Protein content of human MOLM-16 acute myeloid leukemia cells (rows 1–451 of 7682)

MOLM-16 is a catalogue human acute myeloid leukemia cell line without a KMT2A rearrangement. Whole-cell lysates were measured in a study on knockdown of ACSL4, an enzyme that converts long-chain polyunsaturated fatty acids to acyl-CoA for lipid synthesis. ACSL4 knockdown and control cells are pooled here.

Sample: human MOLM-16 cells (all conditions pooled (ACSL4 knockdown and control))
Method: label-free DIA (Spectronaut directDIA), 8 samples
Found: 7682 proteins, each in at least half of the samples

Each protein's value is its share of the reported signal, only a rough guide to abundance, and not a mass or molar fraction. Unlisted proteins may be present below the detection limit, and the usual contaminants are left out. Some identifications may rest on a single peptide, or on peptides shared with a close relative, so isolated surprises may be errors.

H4C1, Histone H4 [52000 ppm]
H2AC4/H2AC25, Histone H2A type 1-B/E [33000 ppm]
EEF1A1, Elongation factor 1-alpha 1 [23000 ppm]
ACTG1, Actin, cytoplasmic 2 [21000 ppm]
H3C15, Histone H3.2 [15000 ppm]
GAPDH, Glyceraldehyde-3-phosphate dehydrogenase [11000 ppm]
HSP90AB1, Heat shock protein HSP 90-beta [10000 ppm]
TUBA1B, Tubulin alpha-1B chain [8200 ppm]
ENO1, Alpha-enolase [7600 ppm]
HSPA8, Heat shock cognate 71 kDa protein [7400 ppm]
TUBB4B, Tubulin beta-4B chain [6500 ppm]
PFN1, Profilin-1 [5800 ppm]
CFL1, Cofilin-1 [5800 ppm]
H2BC12L, Histone H2B type F-S [5600 ppm]
H1-5, Histone H1.5 [5000 ppm]
ALDOA, Fructose-bisphosphate aldolase A [5000 ppm]
HNRNPA2B1, Heterogeneous nuclear ribonucleoproteins A2/B1 [4900 ppm]
LDHA, L-lactate dehydrogenase A chain [4900 ppm]
LDHB, L-lactate dehydrogenase B chain [4600 ppm]
H1-2, Histone H1.2 [4400 ppm]
PPIA, Peptidyl-prolyl cis-trans isomerase A [4300 ppm]
HSP90AA1, Heat shock protein HSP 90-alpha [4200 ppm]
PTMA, Prothymosin alpha [4200 ppm]
RAN, GTP-binding nuclear protein Ran [4100 ppm]
TPM4, Tropomyosin alpha-4 chain [4000 ppm]
PKM, Pyruvate kinase PKM [4000 ppm]
RPS27A, Ubiquitin-ribosomal protein eS31 fusion protein [4000 ppm]
RDX, Radixin [3900 ppm]
TUBB, Tubulin beta chain [3800 ppm]
EIF4A1, Eukaryotic initiation factor 4A-I [3700 ppm]
NCL, Nucleolin [3600 ppm]
ARHGDIB, Rho GDP-dissociation inhibitor 2 [3600 ppm]
ATP5F1A, ATP synthase F(1) complex subunit alpha, mitochondrial [3600 ppm]
MSN, Moesin [3300 ppm]
HNRNPA1, Heterogeneous nuclear ribonucleoprotein A1 [3200 ppm]
HNRNPC, Heterogeneous nuclear ribonucleoproteins C1/C2 [3100 ppm]
PGK1, Phosphoglycerate kinase 1 [3000 ppm]
SLC25A5, ADP/ATP translocase 2 [3000 ppm]
MDH2, Malate dehydrogenase, mitochondrial [2800 ppm]
RPS18, Small ribosomal subunit protein uS13 [2800 ppm]
HNRNPK, Heterogeneous nuclear ribonucleoprotein K [2600 ppm]
NME2, Nucleoside diphosphate kinase B [2600 ppm]
PRDX1, Peroxiredoxin-1 [2600 ppm]
RPS25, Small ribosomal subunit protein eS25 [2600 ppm]
RPS3, Small ribosomal subunit protein uS3 [2400 ppm]
H1-4, Histone H1.4 [2400 ppm]
TPI1, Triosephosphate isomerase [2400 ppm]
PDIA3, Protein disulfide-isomerase A3 [2300 ppm]
RPS14, Small ribosomal subunit protein uS11 [2300 ppm]
ATP5F1B, ATP synthase F(1) complex subunit beta, mitochondrial [2300 ppm]
HMGB1, High mobility group protein B1 [2300 ppm]
HSPE1, 10 kDa heat shock protein, mitochondrial [2200 ppm]
EEF1G, Elongation factor 1-gamma [2200 ppm]
HSPD1, 60 kDa heat shock protein, mitochondrial [2200 ppm]
PGD, 6-phosphogluconate dehydrogenase, decarboxylating [2100 ppm]
YWHAB, 14-3-3 protein beta/alpha [2100 ppm]
RPS16, Small ribosomal subunit protein uS9 [2100 ppm]
TRIM28, Transcription intermediary factor 1-beta [2100 ppm]
PCBP2, Poly(rC)-binding protein 2 [2100 ppm]
GSTP1, Glutathione S-transferase P [2000 ppm]
AHCY, Adenosylhomocysteinase [2000 ppm]
RPL27A, Large ribosomal subunit protein uL15 [2000 ppm]
EEF2, Elongation factor 2 [2000 ppm]
HSPA1A/HSPA1B, Heat shock 70 kDa protein 1A [2000 ppm]
CCT3, T-complex protein 1 subunit gamma [1900 ppm]
RPL6, Large ribosomal subunit protein eL6 [1900 ppm]
HAS1, Hyaluronan synthase 1 [1900 ppm]
CDC37, Hsp90 co-chaperone Cdc37 [1900 ppm]
RPS13, Small ribosomal subunit protein uS15 [1900 ppm]
RPS9, Small ribosomal subunit protein uS4 [1800 ppm]
TUBB2A, Tubulin beta-2A chain [1800 ppm]
TUFM, Elongation factor Tu, mitochondrial [1800 ppm]
DDX39B, Spliceosome RNA helicase DDX39B [1700 ppm]
RPL17, Large ribosomal subunit protein uL22 [1600 ppm]
TALDO1, Transaldolase [1600 ppm]
HSP90B1, Endoplasmin [1600 ppm]
HNRNPU, Heterogeneous nuclear ribonucleoprotein U [1600 ppm]
GPI, Glucose-6-phosphate isomerase [1600 ppm]
LCP1, Plastin-2 [1600 ppm]
RAB11A, Ras-related protein Rab-11A [1600 ppm]
RPS2, Small ribosomal subunit protein uS5 [1600 ppm]
RPL22, Large ribosomal subunit protein eL22 [1500 ppm]
ILF3, Interleukin enhancer-binding factor 3 [1500 ppm]
ACTA1, Actin, alpha skeletal muscle [1500 ppm]
YBX1, Y-box-binding protein 1 [1500 ppm]
SYNCRIP, Heterogeneous nuclear ribonucleoprotein Q [1500 ppm]
CLIC1, Chloride intracellular channel protein 1 [1500 ppm]
RPL7, Large ribosomal subunit protein uL30 [1500 ppm]
CCT8, T-complex protein 1 subunit theta [1500 ppm]
RPL14, Large ribosomal subunit protein eL14 [1500 ppm]
HNRNPM, Heterogeneous nuclear ribonucleoprotein M [1400 ppm]
EFTUD2, 116 kDa U5 small nuclear ribonucleoprotein component [1400 ppm]
RPS4X, Small ribosomal subunit protein eS4, X isoform [1400 ppm]
RPSA, Small ribosomal subunit protein uS2 [1400 ppm]
OAT, Ornithine aminotransferase, mitochondrial [1400 ppm]
PABPC1, Polyadenylate-binding protein 1 [1400 ppm]
YWHAE, 14-3-3 protein epsilon [1400 ppm]
CCT6A, T-complex protein 1 subunit zeta [1400 ppm]
RPS3A, Small ribosomal subunit protein eS1 [1400 ppm]
GSTO1, Glutathione S-transferase omega-1 [1400 ppm]
RPL27, Large ribosomal subunit protein eL27 [1300 ppm]
MRTO4, mRNA turnover protein 4 homolog [1300 ppm]
RPL26, Large ribosomal subunit protein uL24 [1300 ppm]
RPL18, Large ribosomal subunit protein eL18 [1300 ppm]
PRDX6, Peroxiredoxin-6 [1300 ppm]
RPL4, Large ribosomal subunit protein uL4 [1300 ppm]
H3-7, Histone H3-7 [1300 ppm]
RPL35, Large ribosomal subunit protein uL29 [1300 ppm]
SET, Protein SET [1300 ppm]
TAF15, TATA-binding protein-associated factor 2N [1300 ppm]
RACK1, Small ribosomal subunit protein RACK1 [1300 ppm]
RPS15A, Small ribosomal subunit protein uS8 [1300 ppm]
SNRPD2, Small nuclear ribonucleoprotein Sm D2 [1300 ppm]
RPS8, Small ribosomal subunit protein eS8 [1300 ppm]
PHB1, Prohibitin 1 [1200 ppm]
DNM2, Dynamin-2 [1200 ppm]
SERBP1, SERPINE1 mRNA-binding protein 1 [1200 ppm]
BLVRB, Flavin reductase (NADPH) [1200 ppm]
H2AZ1/H2AZ2, Histone H2A.Z [1200 ppm]
DDX5, Probable ATP-dependent RNA helicase DDX5 [1200 ppm]
HNRNPH1, Heterogeneous nuclear ribonucleoprotein H [1200 ppm]
ARF3, ADP-ribosylation factor 3 [1200 ppm]
DHX9, ATP-dependent RNA helicase A [1200 ppm]
RPS6, Small ribosomal subunit protein eS6 [1200 ppm]
VCP, Transitional endoplasmic reticulum ATPase [1200 ppm]
RPS28, Small ribosomal subunit protein eS28 [1200 ppm]
RPS20, Small ribosomal subunit protein uS10 [1200 ppm]
SLC25A3, Solute carrier family 25 member 3 [1200 ppm]
XRCC5, X-ray repair cross-complementing protein 5 [1200 ppm]
PHB2, Prohibitin-2 [1200 ppm]
FSCN1, Fascin [1200 ppm]
RPS7, Small ribosomal subunit protein eS7 [1200 ppm]
SERPINB1, Leukocyte elastase inhibitor [1200 ppm]
RPL23A, Large ribosomal subunit protein uL23 [1100 ppm]
EIF5A, Eukaryotic translation initiation factor 5A-1 [1100 ppm]
RAP1B, Ras-related protein Rap-1b [1100 ppm]
U2AF1, Splicing factor U2AF 35 kDa subunit [1100 ppm]
MCM3, DNA replication licensing factor MCM3 [1100 ppm]
TKT, Transketolase [1100 ppm]
RPL31, Large ribosomal subunit protein eL31 [1100 ppm]
RPL7A, Large ribosomal subunit protein eL8 [1100 ppm]
ARPC4, Actin-related protein 2/3 complex subunit 4 [1100 ppm]
RPL13A, Large ribosomal subunit protein uL13 [1100 ppm]
VDAC2, Non-selective voltage-gated ion channel VDAC2 [1100 ppm]
RPS10, Small ribosomal subunit protein eS10 [1100 ppm]
YWHAZ, 14-3-3 protein zeta/delta [1100 ppm]
XRCC6, X-ray repair cross-complementing protein 6 [1100 ppm]
ILF2, Interleukin enhancer-binding factor 2 [1100 ppm]
LRRC59, Leucine-rich repeat-containing protein 59 [1100 ppm]
GART, Trifunctional purine biosynthetic protein adenosine-3 [1100 ppm]
RPL23, Large ribosomal subunit protein uL14 [1100 ppm]
HNRNPDL, Heterogeneous nuclear ribonucleoprotein D-like [1100 ppm]
RPS23, Small ribosomal subunit protein uS12 [1100 ppm]
HSPA5, Endoplasmic reticulum chaperone BiP [1100 ppm]
RPL29, Large ribosomal subunit protein eL29 [1100 ppm]
NPM1, Nucleophosmin [1000 ppm]
UBE2V1, Ubiquitin-conjugating enzyme E2 variant 1 [1000 ppm]
CAPZA1, F-actin-capping protein subunit alpha-1 [1000 ppm]
MTHFD1, C-1-tetrahydrofolate synthase, cytoplasmic [1000 ppm]
FLNA, Filamin-A [1000 ppm]
TCP1, T-complex protein 1 subunit alpha [1000 ppm]
RAC2, Ras-related C3 botulinum toxin substrate 2 [1000 ppm]
MYH9, Myosin-9 [1000 ppm]
PA2G4, Proliferation-associated protein 2G4 [1000 ppm]
RPL12, Large ribosomal subunit protein uL11 [1000 ppm]
TMPO, Lamina-associated polypeptide 2, isoform alpha [1000 ppm]
TFRC, Transferrin receptor protein 1 [1000 ppm]
NONO, Non-POU domain-containing octamer-binding protein [1000 ppm]
ANP32A, Acidic leucine-rich nuclear phosphoprotein 32 family member A [1000 ppm]
PEBP1, Phosphatidylethanolamine-binding protein 1 [1000 ppm]
MYH10, Myosin-10 [1000 ppm]
CS, Citrate synthase, mitochondrial [1000 ppm]
FKBP4, Peptidyl-prolyl cis-trans isomerase FKBP4 [990 ppm]
ANXA5, Annexin A5 [990 ppm]
GTF3C4, General transcription factor 3C polypeptide 4 [990 ppm]
CCT4, T-complex protein 1 subunit delta [980 ppm]
MDH1, Malate dehydrogenase, cytoplasmic [970 ppm]
RUVBL2, RuvB-like 2 [970 ppm]
ISYNA1, Inositol-3-phosphate synthase 1 [960 ppm]
CLTC, Clathrin heavy chain 1 [960 ppm]
YWHAG, 14-3-3 protein gamma [950 ppm]
SND1, Staphylococcal nuclease domain-containing protein 1 [940 ppm]
TLN1, Talin-1 [930 ppm]
CAPZB, F-actin-capping protein subunit beta [930 ppm]
RAC1, Ras-related C3 botulinum toxin substrate 1 [920 ppm]
CCT7, T-complex protein 1 subunit eta [920 ppm]
U2AF2, Splicing factor U2AF 65 kDa subunit [920 ppm]
RPLP0, Large ribosomal subunit protein uL10 [910 ppm]
EEF1D, Elongation factor 1-delta [910 ppm]
IER5, Immediate early response gene 5 protein [910 ppm]
ECH1, Delta(3,5)-Delta(2,4)-dienoyl-CoA isomerase, mitochondrial [910 ppm]
YARS1, Tyrosine--tRNA ligase, cytoplasmic [900 ppm]
ACTB, Actin, cytoplasmic 1 [900 ppm]
RPS11, Small ribosomal subunit protein uS17 [890 ppm]
SRSF3, Serine/arginine-rich splicing factor 3 [890 ppm]
SNRPD3, Small nuclear ribonucleoprotein Sm D3 [880 ppm]
UROD, Uroporphyrinogen decarboxylase [880 ppm]
CCT2, T-complex protein 1 subunit beta [870 ppm]
RPL15, Large ribosomal subunit protein eL15 [870 ppm]
DDOST, Dolichyl-diphosphooligosaccharide--protein glycosyltransferase 48 kDa subunit [860 ppm]
SFPQ, Splicing factor, proline- and glutamine-rich [860 ppm]
KHDRBS1, KH domain-containing, RNA-binding, signal transduction-associated protein 1 [860 ppm]
RCC2, Protein RCC2 [850 ppm]
SSB, Lupus La protein [850 ppm]
DDX3X, ATP-dependent RNA helicase DDX3X [850 ppm]
MTMR12, Myotubularin-related protein 12 [850 ppm]
RPL10A, Large ribosomal subunit protein uL1 [850 ppm]
RPL11, Large ribosomal subunit protein uL5 [840 ppm]
ALDOC, Fructose-bisphosphate aldolase C [840 ppm]
ELAVL1, ELAV-like protein 1 [840 ppm]
UBA1, Ubiquitin-like modifier-activating enzyme 1 [840 ppm]
DLD, Dihydrolipoyl dehydrogenase, mitochondrial [840 ppm]
SERPINH1, Serpin H1 [830 ppm]
TARS1, Threonine--tRNA ligase 1, cytoplasmic [830 ppm]
RPL24, Large ribosomal subunit protein eL24 [830 ppm]
DDX17, Probable ATP-dependent RNA helicase DDX17 [830 ppm]
UBE2N, Ubiquitin-conjugating enzyme E2 N [820 ppm]
RPN1, Dolichyl-diphosphooligosaccharide--protein glycosyltransferase subunit 1 [820 ppm]
RAB7A, Ras-related protein Rab-7a [810 ppm]
RPL8, Large ribosomal subunit protein uL2 [810 ppm]
KEAP1, Kelch-like ECH-associated protein 1 [810 ppm]
CNDP2, Cytosolic non-specific dipeptidase [810 ppm]
HNRNPD, Heterogeneous nuclear ribonucleoprotein D0 [790 ppm]
RBMX, RNA-binding motif protein, X chromosome [790 ppm]
RBBP4, Histone-binding protein RBBP4 [790 ppm]
SRSF6, Serine/arginine-rich splicing factor 6 [790 ppm]
LRPPRC, Leucine-rich PPR motif-containing protein, mitochondrial [790 ppm]
SRSF1, Serine/arginine-rich splicing factor 1 [780 ppm]
ATIC, Bifunctional purine biosynthesis protein ATIC [780 ppm]
CAPN1, Calpain-1 catalytic subunit [780 ppm]
ATP5PO, ATP synthase peripheral stalk subunit OSCP, mitochondrial [770 ppm]
SRM, Spermidine synthase [770 ppm]
HMGA1, High mobility group protein HMG-I/HMG-Y [770 ppm]
SHMT2, Serine hydroxymethyltransferase, mitochondrial [770 ppm]
HMGB2, High mobility group protein B2 [760 ppm]
MCM2, DNA replication licensing factor MCM2 [760 ppm]
FAU, Ubiquitin-like FUBI-ribosomal protein eS30 fusion protein [740 ppm]
RPL3, Large ribosomal subunit protein uL3 [730 ppm]
CAP1, Adenylyl cyclase-associated protein 1 [730 ppm]
PTBP1, Polypyrimidine tract-binding protein 1 [730 ppm]
SF3B2, Splicing factor 3B subunit 2 [720 ppm]
SRSF7, Serine/arginine-rich splicing factor 7 [710 ppm]
MACROH2A1, Core histone macro-H2A.1 [710 ppm]
PRDX2, Peroxiredoxin-2 [710 ppm]
RPS19, Small ribosomal subunit protein eS19 [710 ppm]
MCM7, DNA replication licensing factor MCM7 [710 ppm]
PCBP1, Poly(rC)-binding protein 1 [710 ppm]
H2BC20P/H2BC19P, Putative histone H2B type 2-C [700 ppm]
NACA, Nascent polypeptide-associated complex subunit alpha, muscle-specific form [700 ppm]
RUVBL1, RuvB-like 1 [700 ppm]
KPNB1, Importin subunit beta-1 [700 ppm]
MCM5, DNA replication licensing factor MCM5 [690 ppm]
SSBP1, Single-stranded DNA-binding protein, mitochondrial [690 ppm]
DNMT1, DNA (cytosine-5)-methyltransferase 1 [690 ppm]
PKLR, Pyruvate kinase PKLR [690 ppm]
PSMA8, Proteasome subunit alpha-type 8 [690 ppm]
CAD, Multifunctional protein CAD [690 ppm]
SNRPD1, Small nuclear ribonucleoprotein Sm D1 [690 ppm]
LMNB1, Lamin-B1 [690 ppm]
HP1BP3, Heterochromatin protein 1-binding protein 3 [680 ppm]
BLVRA, Biliverdin reductase A [680 ppm]
GANAB, Neutral alpha-glucosidase AB [680 ppm]
HADHB, Trifunctional enzyme subunit beta, mitochondrial [680 ppm]
STIP1, Stress-induced-phosphoprotein 1 [680 ppm]
PGAM1, Phosphoglycerate mutase 1 [670 ppm]
PSMC1, 26S proteasome regulatory subunit 4 [670 ppm]
HNRNPL, Heterogeneous nuclear ribonucleoprotein L [670 ppm]
RPS26, Small ribosomal subunit protein eS26 [670 ppm]
DARS1, Aspartate--tRNA ligase, cytoplasmic [670 ppm]
PSMA1, Proteasome subunit alpha type-1 [670 ppm]
RPL9, Large ribosomal subunit protein uL6 [660 ppm]
ANP32B, Acidic leucine-rich nuclear phosphoprotein 32 family member B [660 ppm]
HMGN3, High mobility group nucleosome-binding domain-containing protein 3 [660 ppm]
GLRX3, Glutaredoxin-3 [660 ppm]
H2AC21, Histone H2A type 2-B [660 ppm]
CA2, Carbonic anhydrase 2 [650 ppm]
ESYT1, Extended synaptotagmin-1 [650 ppm]
ACTN1, Alpha-actinin-1 [650 ppm]
CAT, Catalase [650 ppm]
RPS17, Small ribosomal subunit protein eS17 [650 ppm]
RCC1, Regulator of chromosome condensation [650 ppm]
PARK7, Parkinson disease protein 7 [650 ppm]
RRP1B, Ribosomal RNA processing protein 1 homolog B [650 ppm]
YES1, Tyrosine-protein kinase Yes [640 ppm]
HSPA9, Stress-70 protein, mitochondrial [640 ppm]
ATP5F1C, ATP synthase F(1) complex subunit gamma, mitochondrial [640 ppm]
RPL10, Large ribosomal subunit protein uL16 [630 ppm]
GDI2, Rab GDP dissociation inhibitor beta [630 ppm]
CSE1L, Exportin-2 [630 ppm]
ARPC1B, Actin-related protein 2/3 complex subunit 1B [620 ppm]
U2SURP, U2 snRNP-associated SURP motif-containing protein [620 ppm]
PRKDC, DNA-dependent protein kinase catalytic subunit [620 ppm]
UPF1, Regulator of nonsense transcripts 1 [620 ppm]
PDIA4, Protein disulfide-isomerase A4 [610 ppm]
SLC25A6, ADP/ATP translocase 3 [610 ppm]
GMFG, Glia maturation factor gamma [610 ppm]
FERMT3, Fermitin family homolog 3 [610 ppm]
UBA2, SUMO-activating enzyme subunit 2 [610 ppm]
ARHGDIA, Rho GDP-dissociation inhibitor 1 [610 ppm]
GSR, Glutathione reductase, mitochondrial [610 ppm]
RPL5, Large ribosomal subunit protein uL18 [600 ppm]
SF3B1, Splicing factor 3B subunit 1 [600 ppm]
IMPDH2, Inosine-5'-monophosphate dehydrogenase 2 [590 ppm]
PDIA6, Protein disulfide-isomerase A6 [590 ppm]
AHSA1, Activator of 90 kDa heat shock protein ATPase homolog 1 [590 ppm]
RPL38, Large ribosomal subunit protein eL38 [590 ppm]
CALR, Calreticulin [590 ppm]
ERP29, Endoplasmic reticulum resident protein 29 [590 ppm]
G6PD, Glucose-6-phosphate 1-dehydrogenase [580 ppm]
WARS1, Tryptophan--tRNA ligase, cytoplasmic [580 ppm]
ACAT1, Acetyl-CoA acetyltransferase, mitochondrial [580 ppm]
CDC42, Cell division control protein 42 homolog [580 ppm]
HNRNPA3, Heterogeneous nuclear ribonucleoprotein A3 [580 ppm]
CCT5, T-complex protein 1 subunit epsilon [570 ppm]
RHOC, Rho-related GTP-binding protein RhoC [570 ppm]
RBM8A, RNA-binding protein 8A [570 ppm]
KHSRP, Far upstream element-binding protein 2 [570 ppm]
RPS5, Small ribosomal subunit protein uS7 [570 ppm]
ENSEMBL:ENSBTAP00000025008, taurus) hypothetical protein [560 ppm, seen in 7 of 8]
GMPS, GMP synthase [glutamine-hydrolyzing] [560 ppm]
GNB2, Guanine nucleotide-binding protein G(I)/G(S)/G(T) subunit beta-2 [560 ppm]
NUDC, Nuclear migration protein nudC [560 ppm]
CA1, Carbonic anhydrase 1 [560 ppm]
SARNP, SAP domain-containing ribonucleoprotein [550 ppm]
ACTR3, Actin-related protein 3 [550 ppm]
PSMA4, Proteasome subunit alpha type-4 [550 ppm]
ARID1A, AT-rich interactive domain-containing protein 1A [550 ppm]
SNRNP70, U1 small nuclear ribonucleoprotein 70 kDa [550 ppm]
MT-CO2, Cytochrome c oxidase subunit 2 [550 ppm]
PTGES3, Prostaglandin E synthase 3 [550 ppm]
CKB, Creatine kinase B-type [550 ppm]
SSRP1, FACT complex subunit SSRP1 [540 ppm]
CCT6B, T-complex protein 1 subunit zeta-2 [540 ppm]
YWHAH, 14-3-3 protein eta [540 ppm]
ANXA1, Annexin A1 [540 ppm]
RPS21, Small ribosomal subunit protein eS21 [540 ppm]
EIF4B, Eukaryotic translation initiation factor 4B [540 ppm]
RPL19, Large ribosomal subunit protein eL19 [530 ppm]
TBCB, Tubulin-folding cofactor B [530 ppm]
GOT2, Aspartate aminotransferase, mitochondrial [530 ppm]
GTF2I, General transcription factor II-I [530 ppm]
PSMC2, 26S proteasome regulatory subunit 7 [520 ppm]
PABPN1, Polyadenylate-binding protein 2 [520 ppm]
QARS1, Glutamine--tRNA ligase [520 ppm]
OLA1, Obg-like ATPase 1 [520 ppm]
ATP5MG, ATP synthase F(0) complex subunit g, mitochondrial [520 ppm]
PSMB6, Proteasome subunit beta type-6 [520 ppm]
ST13, Hsc70-interacting protein [520 ppm]
IDH1, Isocitrate dehydrogenase [NADP] cytoplasmic [520 ppm]
SNRPB, Small nuclear ribonucleoprotein-associated proteins B and B' [510 ppm]
PSMA7, Proteasome subunit alpha type-7 [510 ppm]
PPIB, Peptidyl-prolyl cis-trans isomerase B [510 ppm]
EIF3C, Eukaryotic translation initiation factor 3 subunit C [510 ppm]
WDR1, WD repeat-containing protein 1 [510 ppm]
PPP1CA, Serine/threonine-protein phosphatase PP1-alpha catalytic subunit [510 ppm]
UQCRC1, Cytochrome b-c1 complex subunit 1, mitochondrial [500 ppm]
XPO7, Exportin-7 [500 ppm]
SERPINB6, Serpin B6 [500 ppm]
PARP1, Poly [ADP-ribose] polymerase 1 [500 ppm]
MAT2A, S-adenosylmethionine synthase isoform type-2 [500 ppm]
FUBP1, Far upstream element-binding protein 1 [500 ppm]
HPRT1, Hypoxanthine-guanine phosphoribosyltransferase [500 ppm]
MPP1, 55 kDa erythrocyte membrane protein [490 ppm]
PRPF19, Pre-mRNA-processing factor 19 [490 ppm]
PPIAL4C, Peptidyl-prolyl cis-trans isomerase A-like 4C [490 ppm]
HDGF, Hepatoma-derived growth factor [490 ppm]
ARPC2, Actin-related protein 2/3 complex subunit 2 [490 ppm]
PSMC4, 26S proteasome regulatory subunit 6B [490 ppm]
POLA1, DNA polymerase alpha catalytic subunit [490 ppm]
PTPN1, Tyrosine-protein phosphatase non-receptor type 1 [490 ppm]
IDE, Insulin-degrading enzyme [490 ppm]
TXNDC5, Thioredoxin domain-containing protein 5 [490 ppm]
EIF3G, Eukaryotic translation initiation factor 3 subunit G [490 ppm]
MCM6, DNA replication licensing factor MCM6 [480 ppm]
TPM3, Tropomyosin alpha-3 chain [480 ppm]
HADHA, Trifunctional enzyme subunit alpha, mitochondrial [480 ppm]
HNRNPR, Heterogeneous nuclear ribonucleoprotein R [470 ppm]
PAICS, Bifunctional phosphoribosylaminoimidazole carboxylase/phosphoribosylaminoimidazole succinocarboxamide synthetase [470 ppm]
SF3B3, Splicing factor 3B subunit 3 [470 ppm]
TOP1, DNA topoisomerase 1 [470 ppm]
HNRNPUL2, Heterogeneous nuclear ribonucleoprotein U-like protein 2 [470 ppm]
CTSD, Cathepsin D [470 ppm]
IARS1, Isoleucine--tRNA ligase, cytoplasmic [470 ppm]
EIF2S1, Eukaryotic translation initiation factor 2 subunit 1 [470 ppm]
TAGLN2, Transgelin-2 [470 ppm]
VDAC1, Non-selective voltage-gated ion channel VDAC1 [470 ppm]
FARSA, Phenylalanine--tRNA ligase alpha subunit [470 ppm]
MYL12B/MYL12A, Myosin regulatory light chain 12B [460 ppm]
RAB1B, Ras-related protein Rab-1B [460 ppm]
HDAC1, Histone deacetylase 1 [460 ppm]
TIMM50, Mitochondrial import inner membrane translocase subunit TIM50 [460 ppm]
APRT, Adenine phosphoribosyltransferase [460 ppm]
MCM4, DNA replication licensing factor MCM4 [460 ppm]
COPA, Coatomer subunit alpha [460 ppm]
EIF3E, Eukaryotic translation initiation factor 3 subunit E [460 ppm]
AARS1, Alanine--tRNA ligase, cytoplasmic [450 ppm]
RPL34, Large ribosomal subunit protein eL34 [450 ppm]
RPS24, Small ribosomal subunit protein eS24 [450 ppm]
SARS1, Serine--tRNA ligase, cytoplasmic [450 ppm]
APEX1, DNA repair nuclease/redox regulator APEX1 [450 ppm]
RPL36, Large ribosomal subunit protein eL36 [450 ppm]
IPO5, Importin-5 [450 ppm]
HSD17B10, 3-hydroxyacyl-CoA dehydrogenase type-2 [440 ppm]
EWSR1, RNA-binding protein EWS [440 ppm]
FBL, rRNA 2'-O-methyltransferase fibrillarin [440 ppm]
CANX, Calnexin [440 ppm]
ACTN4, Alpha-actinin-4 [440 ppm]
DDX1, ATP-dependent RNA helicase DDX1 [440 ppm]
SRP14, Signal recognition particle 14 kDa protein [440 ppm]
ARPC5, Actin-related protein 2/3 complex subunit 5 [440 ppm]
HNRNPF, Heterogeneous nuclear ribonucleoprotein F [430 ppm]
DDX21, Nucleolar RNA helicase 2 [430 ppm]
RPL30, Large ribosomal subunit protein eL30 [430 ppm]
DDX39A, ATP-dependent RNA helicase DDX39A [430 ppm]
YBX3, Y-box-binding protein 3 [430 ppm]
PCNA, Proliferating cell nuclear antigen [430 ppm]
FUS, RNA-binding protein FUS [430 ppm]
COASY, Bifunctional coenzyme A synthase [430 ppm]
NME1, Nucleoside diphosphate kinase A [430 ppm]
RAB11B, Ras-related protein Rab-11B [430 ppm]
UBE2M, NEDD8-conjugating enzyme Ubc12 [430 ppm]
ATP1A1, Sodium/potassium-transporting ATPase subunit alpha-1 [430 ppm]
TGM2, Protein-glutamine gamma-glutamyltransferase 2 [430 ppm]
PGAM5, Serine/threonine-protein phosphatase PGAM5, mitochondrial [430 ppm]
GARS1, Glycine--tRNA ligase [430 ppm]
PPP1CC, Serine/threonine-protein phosphatase PP1-gamma catalytic subunit [420 ppm]
EIF2S2, Eukaryotic translation initiation factor 2 subunit 2 [420 ppm]
EIF3D, Eukaryotic translation initiation factor 3 subunit D [420 ppm]
DEK, Protein DEK [420 ppm]
NUDT21, Cleavage and polyadenylation specificity factor subunit 5 [420 ppm]
PRPF8, Pre-mRNA-processing-splicing factor 8 [420 ppm]
STT3A, Dolichyl-diphosphooligosaccharide--protein glycosyltransferase subunit STT3A [420 ppm]
VAT1, Synaptic vesicle membrane protein VAT-1 homolog [420 ppm]
CAND1, Cullin-associated NEDD8-dissociated protein 1 [410 ppm]
EIF3A, Eukaryotic translation initiation factor 3 subunit A [410 ppm]
FEN1, Flap endonuclease 1 [410 ppm]
RTN4, Reticulon-4 [410 ppm]
CSDE1, Cold shock domain-containing protein E1 [410 ppm]
ACIN1, Apoptotic chromatin condensation inducer in the nucleus [410 ppm]
EIF6, Eukaryotic translation initiation factor 6 [410 ppm]
EPRS1, Bifunctional glutamate/proline--tRNA ligase [410 ppm]
RNH1, Ribonuclease inhibitor [410 ppm]
ARF4, ADP-ribosylation factor 4 [410 ppm]
BUB3, Mitotic checkpoint protein BUB3 [410 ppm]
HSP90AA4P, Putative heat shock protein HSP 90-alpha A4 [410 ppm]
COPB2, Coatomer subunit beta' [410 ppm]
EIF4A3, Eukaryotic initiation factor 4A-III [410 ppm]
CDNF, Cerebral dopamine neurotrophic factor [410 ppm]
CORO1C, Coronin-1C [410 ppm]
PSMC3, 26S proteasome regulatory subunit 6A [410 ppm]
STXBP2, Syntaxin-binding protein 2 [400 ppm]

Histones, translation factors, cytoskeletal proteins and glycolytic enzymes make up the top. Hematopoietic proteins such as Rho GDP-dissociation inhibitor 2 and moesin, along with prothymosin alpha, also rank high.